# Proteome of mouse epididymal white adipose tissue at thermoneutrality [1-244 of 7321]

Epididymal (visceral) white fat was collected from adult male C57BL/6J mice housed alone at 30 °C for three weeks, as the warm baseline of a cold-exposure study. White fat stores triglyceride and releases fatty acids by lipolysis when the body needs fuel.

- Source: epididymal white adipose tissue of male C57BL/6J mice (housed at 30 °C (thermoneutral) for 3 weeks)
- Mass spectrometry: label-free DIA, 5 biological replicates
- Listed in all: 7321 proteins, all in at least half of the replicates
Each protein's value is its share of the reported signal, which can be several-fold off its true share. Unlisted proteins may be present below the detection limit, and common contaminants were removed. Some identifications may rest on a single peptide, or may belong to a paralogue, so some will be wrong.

Alb: 5.8%; Hbb-b1/Hbb-b2: 5.6%; Ca3: 4.1%; Fabp4: 2.7%; Hba: 2%; Actb/Actg2/Acta1/…: 1.4%; Apoa1: 1.2%; Ces1c/Ces1d: 0.94%; Serpina1a/Serpina1b/Serpina1c/…: 0.88%.
Dbi: 0.71%; Eef1a1/Eef1a2: 0.66%; H4c1: 0.64%; Cd36: 0.62%; Lgals1: 0.61%; Col1a1: 0.6%; Tf: 0.59%; H3-5/H3c1/H3c2: 0.58%; Aoc3: 0.54%.
Tuba3a/Tuba4a/Tuba1c/…: 0.52%; Mdh1: 0.52%; Serpina3k/Serpina3m: 0.47%; Gapdh: 0.45%; Fasn: 0.42%; Aldh2: 0.42%; Ppia: 0.41%; Sfn/Ywhag/Ywhae/…: 0.4%; Cyb5a: 0.4%.
Cav1: 0.4%; H2ax/H2ac21/Hist1h2af/…: 0.39%; Ces1d: 0.37%; Ttr: 0.36%; Ehd2: 0.36%; Atp5f1b: 0.36%; Atp5f1a: 0.35%; Col1a2: 0.35%; Rps27a/Uba52: 0.35%.
Gpd1: 0.34%; Eno1/Eno2/Eno3: 0.34%; Serpina1d: 0.32%; Hspa1l/Hspa2/Hspa5/…: 0.3%; Acsl1: 0.3%; Anxa2: 0.3%; Vim: 0.29%; Prdx4/Prdx1: 0.29%; Pzp: 0.29%.
Prdx1: 0.29%; Tubb4b/Tubb5/Tubb4a: 0.29%; Anxa5: 0.28%; Tuba1c: 0.27%; Hspa8: 0.27%; Gstm6/Gstm1/Gstm2/…: 0.27%; Hpx: 0.27%; Ldha: 0.27%; Mdh2: 0.25%.
Sod1: 0.25%; Tkt: 0.24%; S100a10: 0.24%; Lum: 0.24%; Serpina1e: 0.24%; Mgst1: 0.23%; Etfa: 0.23%; H2bc3: 0.23%; Scp2: 0.22%.
Prdx6: 0.22%; Dcn: 0.21%; Pc: 0.2%; Aldh1a7/Aldh1a1/Aldh2/…: 0.2%; Gsta4/Gsta3: 0.2%; Tubb1/Tubb4b/Tubb5/…: 0.2%; Sncg: 0.2%; Gstm1: 0.2%; Gstz1: 0.2%.
Glul: 0.2%; Aldoa: 0.19%; Ywhag: 0.19%; Fabp5: 0.18%; Lamb1: 0.18%; Aldoc/Aldoa/Aldob: 0.18%; Actg2/Acta1: 0.18%; Rab8a/Rab10/Rab8b/…: 0.17%; Fabp1: 0.17%.
Mgll: 0.17%; Ldhc/Ldha/Ldhb: 0.16%; Hsp90aa1/Hsp90ab1: 0.16%; Etfb: 0.16%; Krt8/Prph/Vim/…: 0.16%; Anxa6: 0.16%; Prdx5: 0.16%; Lipe: 0.16%; Txn: 0.15%.
Ywhab: 0.15%; Aldh6a1: 0.15%; Slc25a5: 0.15%; Prdx2: 0.15%; Hsp90ab1: 0.15%; Ca2: 0.15%; Col15a1: 0.15%; Hspa5: 0.15%; Slc25a4/Slc25a5/Slc25a31: 0.14%.
Tpm3/Tpm1/Tpm2: 0.14%; Adipoq: 0.14%; S100a6: 0.14%; Selenbp1/Selenbp2: 0.14%; Crip1: 0.14%; Pkm: 0.14%; Hnrnpa2b1: 0.14%; Hnrnpa1/Hnrnpa3: 0.13%; Kng1: 0.13%.
Cfd: 0.13%; Mug1/Mug2: 0.13%; Ctsb: 0.13%; Calr: 0.13%; Hsd11b1: 0.12%; Actbl2: 0.12%; Plin1: 0.12%; Me1: 0.12%; Tubb5/Tubb2a/Tubb2b/…: 0.12%.
Idh1/Idh2: 0.12%; Park7: 0.12%; Dnaaf1: 0.12%; Gstp1: 0.11%; Gsta3: 0.11%; Aco2: 0.11%; Tpi1: 0.11%; Ywhaz/Ywhaq/Ywhab: 0.11%; Phgdh: 0.11%.
Pgd: 0.11%; Cyp2e1: 0.11%; Hspa2/Hspa8: 0.11%; Nme1/Nme2: 0.11%; Hspe1: 0.11%; Sepsecs: 0.11%; Pfn1: 0.11%; Cavin1: 0.1%; H1-2/H1-3: 0.1%.
Ftl1: 0.1%; Acly: 0.1%; Nid1: 0.1%; Cat: 0.1%; Cfl1/Cfl2: 0.099%; Ak2: 0.097%; Hsp90b1/Hsp90ab1: 0.096%; Taldo1: 0.094%; Cs: 0.094%.
Fbn1/Fbn2: 0.093%; Pgk1: 0.093%; Blvrb: 0.093%; Acadm: 0.092%; Hadh: 0.092%; Gsn: 0.092%; Ddt: 0.091%; Ywhae: 0.091%; Myl6: 0.091%.
Fgg: 0.09%; Hspa9: 0.089%; Cox5a: 0.089%; Por: 0.089%; Rplp2: 0.089%; Mtco2: 0.088%; C3: 0.088%; Serpina1b: 0.088%; Adh1: 0.088%.
Hspd1: 0.087%; Inmt: 0.086%; Ahsg: 0.086%; Ces1e/Ces1f: 0.086%; Ezr/Msn/Rdx: 0.086%; Nefl/Nefm/Nefh/…: 0.086%; Pdia3: 0.085%; Arhgdia: 0.085%; Rpsa: 0.084%.
Gc: 0.084%; Gpx1: 0.084%; Cav2: 0.084%; Col6a2: 0.083%; H1-4: 0.082%; Acaa2: 0.081%; Pdha1: 0.081%; Lamc1: 0.081%; Myo1c: 0.08%.
St13: 0.08%; P4hb: 0.079%; Atp5pd: 0.079%; Vcp: 0.078%; Aldh1l1: 0.078%; Dlat: 0.077%; Atp5f1d: 0.077%; Rab15: 0.077%; Mcam: 0.075%.
Cox6c: 0.075%; Eln: 0.075%; Serpina1c: 0.074%; Fgb: 0.074%; Bcat2: 0.074%; Rac3/Rac1/Rac2: 0.073%; Tmem109: 0.073%; Slc25a3: 0.072%; Prdx3: 0.072%.
Pebp1: 0.072%; Slc27a1: 0.072%; Cox4i1: 0.071%; Ogn: 0.071%; Pgam1: 0.071%; Cyb5r3: 0.071%; Slc1a5: 0.071%; Decr1: 0.07%; Rpl15: 0.07%.
Abhd5: 0.07%; Col6a1: 0.07%; Rab11b/Rab11a: 0.069%; Apoa4: 0.068%; Cd99: 0.068%; Sar1a/Sar1b: 0.068%; Serpinc1: 0.068%; Gnb1/Gnb2: 0.068%; Mgst3: 0.068%.
Rap1a/Rap1b: 0.067%; Acads: 0.066%; Lama4: 0.066%; Rpe: 0.066%; Ivd: 0.066%; Nid2: 0.065%; Abcb9: 0.065%; Tagln2: 0.065%; Acat2: 0.065%.
Ca1: 0.064%; Anxa1: 0.064%; S100a11: 0.064%; Rab7a: 0.064%; Acox1: 0.063%; Cox6b1: 0.063%; G6pd2/G6pdx: 0.063%; Ppib: 0.063%; Gdi1/Gdi2: 0.063%.
Nup85: 0.062%; Hadhb: 0.062%; Fkbp2: 0.061%; Hint1: 0.061%; Comt: 0.06%; Ckm: 0.06%; Prph/Vim: 0.06%; Pgm5: 0.06%; Hsd17b10: 0.059%.
Col4a2: 0.059%.

Albumin, haemoglobin and other plasma proteins rank very high, because fat pads are well vascularised and contain little cellular protein per gram. The adipocyte proteins carbonic anhydrase 3, FABP4, CD36, fatty acid synthase and caveolin-1 are prominent, and collagen I reflects the depot's stroma.